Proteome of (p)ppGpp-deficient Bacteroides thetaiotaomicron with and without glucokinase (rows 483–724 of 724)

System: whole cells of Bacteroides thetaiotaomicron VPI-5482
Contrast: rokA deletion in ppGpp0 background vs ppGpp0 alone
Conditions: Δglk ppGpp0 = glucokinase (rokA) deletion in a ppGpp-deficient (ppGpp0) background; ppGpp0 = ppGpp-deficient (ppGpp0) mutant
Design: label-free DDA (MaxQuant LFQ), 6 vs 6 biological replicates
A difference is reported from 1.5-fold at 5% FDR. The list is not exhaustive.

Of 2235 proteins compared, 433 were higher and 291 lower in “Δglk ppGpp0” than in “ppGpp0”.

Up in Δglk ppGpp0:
Gene name,Accession,Description,Factor
BT_1183,Q8A8I4,"Two-component system sensor histidine kinase/response regulator, hybrid (One component system)",2x
BT_1502,Q8A7M2,DUF4988 domain-containing protein,2x
BT_3782,Q8A184,Glycoside hydrolase family 73,2x
BT_0219,Q8AB91,Thioredoxin C-2,2x
BT_3784,Q8A182,"Putative alpha-1,2-mannosidase",2x
BT_3962,Q8A0Q9,Glycoside hydrolase family 92,2x
BT_0483,Q8AAI1,SusC homolog,2x
BT_0066,Q8ABP4,Major outer membrane protein OmpA,2x
gpmA2,Q8A765,"2,3-bisphosphoglycerate-dependent phosphoglycerate mutase 2",2x
BT_2038,Q8A648,Cation efflux system protein,2x
BT_3515,Q8A1Z3,Putatuve glycosylhydrolase,2x
BT_4715,Q89YL6,Non-specific DNA-binding protein Dps,2x
BT_0677,Q8A9Y8,Thioredoxin (TRX),2x
BT_3862,Q8A109,Endo-alpha-mannosidase,2x
BT_1532,Q8A7J2,ABC transporter permease,2x
BT_0603,Q8AA62,PS_pyruv_trans domain-containing protein,2x
BT_4195,Q8A026,Arc domain-containing protein,2x
BT_0506,Q8AAF9,Beta-hexosaminidase,2x
BT_2092,Q8A5Z4,Uncharacterized transporter BT_2092,2x
BT_1091,Q8A8S6,Cation-transporting ATPase pacS,2x
BT_2145,Q8A5U3,Vitamin B12-dependent ribonucleotide reductase (EC 1.17.4.1),1.9x
BT_1576,Q8A7E8,Putative Pirin family protein,1.9x
BT_3516,Q8A1Z2,"Arabinan endo-1,5-alpha-L-arabinosidase A",1.9x
BT_0083,Q8ABM7,HEPN_RiboL-PSP domain-containing protein,1.9x
BT_2046,Q8A640,Putative cardiolipin synthetase,1.9x
BT_2632,Q8A4G7,Metal-independent alpha-mannosidase,1.9x
BT_2160,Q8A5S8,Putative regulatory protein,1.9x
BT_0898,Q8A9B7,ATP-dependent Clp protease,1.9x
BT_1675,Q8A750,"Conserved protein, with a conserved TPR domain",1.9x
BT_0867,Q8A9E8,SusC homolog,1.9x
BT_1834,Q8A6P3,Putative hydrogenase,1.9x
BT_1456,Q8A7R8,Thioredoxin (TRX),1.9x
BT_1049,Q8A8W8,Putative patatin-like protein,1.9x
BT_2418,Q8A526,START_2 domain-containing protein,1.9x
BT_1035,Q8A8Y2,"Coagulation factor 5/8 type, C-terminal",1.9x
BT_1328,Q8A846,DUF3078 domain-containing protein,1.9x
BT_1758,Q8A6W8,Glucose/galactose transporter,1.9x
BT_3508,Q8A200,TonB-dependent receptor plug domain-containing protein,1.9x
BT_3169,Q8A2Y6,Alpha-xylosidase,1.9x
BT_3328,Q8A2H7,DUF4955 domain-containing protein,1.9x
BT_4373,Q89ZK4,Putative lipoprotein,1.9x
BT_1069,Q8A8U8,ParB domain-containing protein,1.9x
BT_1887,Q8A6J4,Putative RNA-binding protein rbpA,1.9x
BT_1039,Q8A8X8,SusD homolog,1.9x
BT_1210,Q8A8F7,Cytochrome D ubiquinol oxidase subunit I,1.9x
susR,Q8A1F9,Regulatory protein SusR,1.8x
BT_1878,Q8A6K3,"Putative alpha-1,2-mannosidase",1.8x
BT_4096,Q8A0C5,"Lipolytic enzyme, G-D-S-L family",1.8x
BT_4699,Q89YN2,"Putative hydrolase, haloacid dehalogenase-like hydrolase",1.8x
BT_1324,Q8A850,Phosphate-binding protein,1.8x
nfo,Q89YT0,Probable endonuclease 4,1.8x
BT_2246,Q8A5J3,RyR domain-containing protein,1.8x
BT_1628,Q8A797,Mucin-desulfating sulfatase,1.8x
BT_4189,Q8A032,Gliding motility lipoprotein GldB,1.8x
eno,Q89Z05,Enolase,1.8x
BT_0186,Q8ABC4,Thiol:disulfide interchange protein dsbD,1.8x
BT_2851,Q8A3V3,Alpha-galactosidase (EC 3.2.1.22),1.8x
BT_3673,Q8A1I8,TonB,1.8x
BT_0368,Q8AAU6,Alpha-L-arabinofuranosidase A,1.8x
BT_0566,Q8AA99,Alanyl-tRNA synthetase,1.8x
BT_1684,Q8A741,Acetyltransf_6 domain-containing protein,1.8x
BT_4508,Q89Z69,SEC-C motif-containing protein,1.8x
BT_0242,Q8AB69,Putative polysaccharide deacetylase,1.8x
BT_2040,Q8A646,Putative outer membrane efflux protein,1.8x
BT_3368,Q8A2D7,Glycoside transferase family 4,1.8x
BT_2805,Q8A3Z9,SusC homolog,1.8x
BT_0303,Q8AB09,Putative patatin-like phospholipase,1.8x
BT_1626,Q8A799,Beta-galactosidase (EC 3.2.1.23) (Lactase),1.8x
BT_3728,Q8A1D8,5-amino-6-(5-phosphoribosylamino)uracil reductase (EC 1.1.1.193) (HTP reductase)],1.8x
BT_1659,Q8A766,Fructose-bisphosphate aldolase class I,1.8x
BT_4455,Q89ZC2,"Oxidoreductase, putative glycolate oxidase",1.8x
BT_1533,Q8A7J1,Putative ABC transporter permease component,1.8x
BT_1036,Q8A8Y1,"Coagulation factor 5/8 type, C-terminal",1.8x
BT_1820,Q8A6Q6,Pyruvate dehydrogenase,1.8x
BT_0771,Q8A9P4,"1,4-alpha-glucan branching enzyme (EC 2.4.1.18)",1.8x
BT_2510,Q8A4T7,Malate dehydrogenase,1.8x
BT_4600,Q89YY0,AAA-ATPase_like domain-containing protein,1.8x
BT_0673,Q8A9Z2,NADP(H) oxidoreductase,1.8x
BT_1895,Q8A6I9,DUF4430 domain-containing protein,1.7x
BT_2802,Q8A402,TPR_REGION domain-containing protein,1.7x
BT_1408,Q8A7W6,Tricorn protease homolog (EC 3.4.21.-),1.7x
BT_0217,Q8AB93,Nitroreductase-like protein,1.7x
susB,G8JZS4,"Glucan 1,4-alpha-glucosidase SusB",1.7x
BT_1383,Q8A7Z1,"Oxidoreductase, aldo/keto reductase",1.7x
BT_3994,Q8A0M7,"Putative alpha-1,2-mannosidase",1.7x
BT_4412,Q89ZG5,Transglutaminase-like protein,1.7x
BT_3453,Q8A253,Penicillin-binding protein,1.7x
BT_3857,Q8A114,Flavodoxin-like protein,1.7x
BT_4047,Q8A0H4,Alpha-2-macroglobulin-like protein,1.7x
BT_1578,Q8A7E6,Putative metal dependent hydrolase,1.7x
BT_2782,Q8A422,Long-chain-fatty-acid--CoA ligase,1.7x
BT_0135,Q8ABH5,HipA_2 domain-containing protein,1.7x
BT_0600,Q8AA65,Nucleotide sugar epimerase,1.7x
BT_3971,Q8A0Q0,Glutathione peroxidase,1.7x
BT_0406,Q8AAQ8,DUF3618 domain-containing protein,1.7x
BT_0598,Q8AA67,Putative nucleoside-diphosphate sugar epimerases/dehydrase,1.7x
BT_1697,Q8A728,Pyruvate carboxylase subunit B,1.7x
BT_1038,Q8A8X9,Putative secreted endoglycosidase,1.7x
atpA,Q8A875,V-type ATP synthase alpha chain (EC 7.1.2.2) (V-ATPase subunit A),1.7x
BT_3334,Q8A2H1,"Two-component system sensor histidine kinase/response regulator, hybrid (One-component system)",1.7x
BT_3084,Q8A371,"Lipase, putative",1.7x
BT_4332,Q89ZP4,3'-5' exonuclease-like protein,1.7x
BT_2628,Q8A4H1,"Two-component system sensor histidine kinase/response regulator, hybrid (One-component system)",1.7x
BT_1696,Q8A729,Oxaloacetate decarboxylase beta chain,1.7x
BT_0254,Q8AB57,UPF0313 protein BT_0254,1.7x
BT_4337,Q89ZN9,Beta-hexosaminidase,1.7x
BT_4474,Q89ZA3,KamA family protein,1.7x
BT_0601,Q8AA64,UDP-N-acetylglucosamine 2-epimerase,1.7x
BT_1464,Q8A7R0,"Putative acetyltransferase, (GNAT) family",1.7x
BT_3018,Q8A3D6,Putative mechano-sensitive ion channel,1.7x
BT_2081,Q8A605,PCMD domain-containing protein,1.7x
BT_0610,Q8AA55,"Lipopolysaccharide biosynthesis protein, putative glycosyltransferase",1.7x
BT_4336,Q89ZP0,Thioredoxin reductase (EC 1.8.1.9),1.7x
BT_1179,Q8A8I8,"Glycosyltransferase, family 8",1.7x
BT_4252,Q89ZW9,Glycosyl hydrolase family 109 protein 2,1.7x
BT_1060,Q8A8V7,BetR domain-containing protein,1.7x
BT_4703,Q89YM8,Chloromuconate cycloisomerase,1.7x
BT_2744,Q8A459,Acetyltransferase,1.7x
BT_1782,Q8A6U4,Putative phosphoesterase,1.7x
BT_3999,Q8A0M2,Membrane-bound lytic murein transglycosylase D presursor,1.7x
BT_1040,Q8A8X7,SusC homolog,1.7x
BT_3082,Q8A373,"2,6-beta-D-fructofuranosidase",1.7x
BT_3603,Q8A1Q6,SusD homolog,1.7x
BT_3781,Q8A185,Metal-independent alpha-mannosidase,1.6x
BT_0116,Q8ABJ4,Arsenical pump-driving ATPase,1.6x
dnaA,Q8A5U5,Chromosomal replication initiator protein DnaA,1.6x
BT_1492,Q8A7N2,Tyrosine phenol-lyase,1.6x
BT_3780,Q8A186,"Putative glycosidase, PH117-related",1.6x
BT_0524,Q8AAE1,Putative two-component system response regulator,1.6x
BT_1625,Q8A7A0,Putative exported fucosidase,1.6x
BT_2631,Q8A4G8,Glycoside hydrolase family 73,1.6x
buk,Q8A4P5,Probable butyrate kinase,1.6x
BT_0125,Q8ABI5,NADH:ubiquinone oxidoreductase subunit,1.6x
BT_2136,Q8A5V0,Putative purple acid phosphatase,1.6x
BT_0654,Q8AA11,Two-component sensor histidine kinase,1.6x
BT_0630,Q8AA35,Exodeoxyribonuclease,1.6x
BT_1296,Q8A878,V-type ATP synthase subunit I,1.6x
BT_4745,Q89YI7,KAP NTPase domain-containing protein,1.6x
BT_1488,Q8A7N6,Putative cell surface protein,1.6x
BT_1196,Q8A8H1,Pyruvate carboxylase subunit B,1.6x
BT_4293,Q89ZT3,AAA-ATPase_like domain-containing protein,1.6x
BT_3734,Q8A1D2,Oxidoreductase,1.6x
BT_2007,Q8A679,TsaD domain-containing protein,1.6x
BT_0612,Q8AA53,Putative aminotransferase,1.6x
BT_4091,Q8A0D0,Sialic acid-specific 9-O-acetylesterase,1.6x
BT_3963,Q8A0Q8,Glycoside hydrolase family 92,1.6x
BT_2816,Q8A3Y8,TPR domain-containing protein,1.6x
BT_1536,Q8A7I8,ABC transporter permease,1.6x
BT_2039,Q8A647,"Cation efflux system protein, AcrB/AcrD/AcrF family protein",1.6x
BT_1529,Q8A7J5,Two-component system response regulator,1.6x
BT_4560,Q89Z17,FAD:protein FMN transferase (EC 2.7.1.180) (Flavin transferase),1.6x
BT_0675,Q8A9Z0,N-acetylglucosamine-6-phosphate deacetylase,1.6x
BT_0785a,E7MCA3,Integrase,1.6x
BT_0613,Q8AA52,Putative membrane protein involved in polysaccharide export,1.6x
rnhB,Q8A293,Ribonuclease HII,1.6x
BT_4394,Q89ZI3,Beta-hexosaminidase,1.6x
BT_4487,Q89Z90,Putative membrane-bound lytic murein transglycosylase,1.6x
BT_2355,Q8A587,site-specific DNA-methyltransferase (adenine-specific) (EC 2.1.1.72),1.6x
BT_1447,Q8A7S7,Two-component system sensor histidine kinase,1.5x
BT_1554,Q8A7H0,Alanine dehydrogenase (EC 1.4.1.1),1.5x
BT_0187,Q8ABC3,Possible Pirin family protein,1.5x
BT_3320,Q8A2I5,Dihydrodipicolinate reductase,1.5x
BT_1838,Q8A6N9,Putative alanyl dipeptidyl peptidase,1.5x
BT_0313,Q8AAZ9,Flavodoxin,1.5x
BT_0780,Q8A9N5,Acetyltransferase,1.5x
BT_3446,Q8A260,Cell division protein FtsQ,1.5x
BT_4696,Q89YN5,GNAT family N-acetyltransferase,1.5x
BT_2210,Q8A5M8,DUF86 domain-containing protein,1.5x
BT_1037,Q8A8Y0,Concanavalin A-like lectin/glucanase,1.5x
BT_1950,Q8A6D4,"Fe3+ ABC transporter, ATP-binding protein",1.5x
BT_3858,Q8A113,"Alpha-1,2-mannosidase",1.5x
clpB,Q89YY3,Chaperone protein ClpB,1.5x
BT_1624,Q8A7A1,Putative arylsulfatase,1.5x
BT_4240,Q89ZY1,APH domain-containing protein,1.5x
BT_4700,Q89YN1,isochorismate synthase (EC 5.4.4.2),1.5x
BT_1549,Q8A7H5,Dipeptidase (EC 3.4.-.-),1.5x
BT_1952,Q8A6D2,"Fe3+ ABC transporter, periplasmic iron-binding protein",1.5x
gpmA1,Q8A8R2,"2,3-bisphosphoglycerate-dependent phosphoglycerate mutase 1",1.5x

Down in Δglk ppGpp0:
Gene,Accession,Description,Factor
groEL,Q8A6P8,Chaperonin GroEL,1.6x
BT_4338,G8JZS9,CRP family transcriptional regulator with cAMP-binding domain,1.6x
hisH,Q8A7Z4,Imidazole glycerol phosphate synthase subunit HisH,1.6x
hisF,Q8A7Z6,Imidazole glycerol phosphate synthase subunit HisF,1.6x
BT_2252,Q8A5I7,Multidrug efflux membrane fusion protein,1.6x
apt,Q8A2N8,Adenine phosphoribosyltransferase,1.6x
pgl,Q8A8E7,6-phosphogluconolactonase (6PGL) (EC 3.1.1.31),1.6x
BT_1341,Q8A833,UDP-glucose 6-dehydrogenase (EC 1.1.1.22),1.6x
BT_1084,Q8A8T3,DUF4923 domain-containing protein,1.6x
BT_0684,Q8A9Y1,Putative long-chain-fatty-acid--CoA ligase,1.6x
BT_3337,Q8A2G8,"Outer membrane protein oprM, multidrug resistance protein",1.6x
gltX,Q8A455,Glutamate--tRNA ligase,1.6x
BT_1434,Q8A7U0,"Transcriptional regulator, putative catabolite control protein A",1.6x
BT_3311,Q8A2J4,SusD homolog,1.6x
BT_3959,Q8A0R2,SusD homolog,1.6x
BT_3552,Q8A1V6,Peptide chain release factor RF-2,1.6x
BT_3856,Q8A115,DUF3823 domain-containing protein,1.6x
BT_3756,Q8A1B0,Transcriptional regulator,1.6x
BT_0216,Q8AB94,Putative rubrerythrin,1.6x
rny,Q89ZG0,Ribonuclease Y,1.6x
BT_3519,Q8A1Y9,SusC homolog,1.6x
gmd,Q8A8E3,"GDP-mannose 4,6-dehydratase (EC 4.2.1.47) (GDP-D-mannose dehydratase)",1.6x
pfp,Q8AB05,Pyrophosphate--fructose 6-phosphate 1-phosphotransferase,1.6x
BT_0828,Q8A9I7,"dTDP-4-dehydrorhamnose 3,5-epimerase (EC 5.1.3.13) (Thymidine diphospho-4-keto-rhamnose 3,5-epimerase)",1.6x
rplP,Q8A483,Large ribosomal subunit protein uL16,1.6x
panD,Q89ZR7,Aspartate 1-decarboxylase,1.6x
BT_0963,Q8A954,Putative ferredoxin-type protein,1.6x
BT_3314,Q8A2J1,Thermostable beta-glucosidase B,1.6x
BT_3072,Q8A383,Collagenase,1.6x
BT_2945,Q8A3K9,UDP-N-acetyl-D-mannosamine dehydrogenase,1.6x
BT_0811,Q8A9K4,Putative tRNA/rRNA methyltransferase,1.6x
BT_0902,Q8A9B3,DNA-binding protein,1.6x
rpsI,Q8A0Z5,Small ribosomal subunit protein uS9,1.6x
ribH,Q89ZW8,"6,7-dimethyl-8-ribityllumazine synthase",1.6x
purU,Q8A7Z3,Formyltetrahydrofolate deformylase (EC 3.5.1.10) (Formyl-FH(4) hydrolase),1.6x
secY,Q8A496,Protein translocase subunit SecY,1.5x
BT_1393,Q8A7Y1,4-carboxymuconolactone decarboxylase,1.5x
BT_3241,Q8A2R4,SusD homolog,1.5x
BT_2251,Q8A5I8,Putative membrane fusion protein,1.5x
BT_3148,Q8A307,DUF6562 domain-containing protein,1.5x
trmD,Q8A9C2,tRNA (guanine-N(1)-)-methyltransferase,1.5x
BT_2016,Q8A670,"dTDP-glucose 4,6-dehydratase (EC 4.2.1.46)",1.5x
miaB,Q8A2W0,tRNA-2-methylthio-N(6)-dimethylallyladenosine synthase,1.5x
BT_1240,Q8A8C7,Leucine-rich repeat domain-containing protein,1.5x
BT_1633,Q8A792,Mannose-1-phosphate guanyltransferase,1.5x
BT_4350,Q89ZM7,Tetrapyrrole methylase family protein/MazG family,1.5x
rplR,Q8A492,Large ribosomal subunit protein uL18,1.5x
rpsJ,Q8A475,Small ribosomal subunit protein uS10,1.5x
BT_0900,Q8A9B5,Putative tetratricopeptide repeat family protein,1.5x
BT_4229,Q89ZZ2,Putative transcriptional regulator,1.5x
BT_3758,Q8A1A8,Acetylornithine aminotransferase,1.5x
BT_3821,Q8A146,Methylenetetrahydrofolate reductase (EC 1.5.1.20),1.5x
BT_2180,Q8A5Q8,Putative haloacid dehalogenase-like family hydrolase,1.5x
BT_3724,Q8A1E2,Cationic outer membrane protein,1.5x
BT_1226,Q8A8E1,Putative long-chain-fatty-acid--CoA ligase,1.5x
rplS,Q8A4V8,Large ribosomal subunit protein bL19,1.5x
BT_4125,Q8A096,Radical SAM core domain-containing protein,1.5x
BT_3336,Q8A2G9,UDP-N-acetylglucosamine acetyltransferase,1.5x
BT_4721,Q89YL0,OMP_b-brl_2 domain-containing protein,1.5x
rpsB,Q8A0Z4,Small ribosomal subunit protein uS2,1.5x
mdh,Q8A0W0,Malate dehydrogenase,1.5x
rpsS,Q8A480,Small ribosomal subunit protein uS19,1.5x
BT_2055,Q8A631,Putative biopolymer transport protein,1.5x
ahcY,Q8A407,Adenosylhomocysteinase,1.5x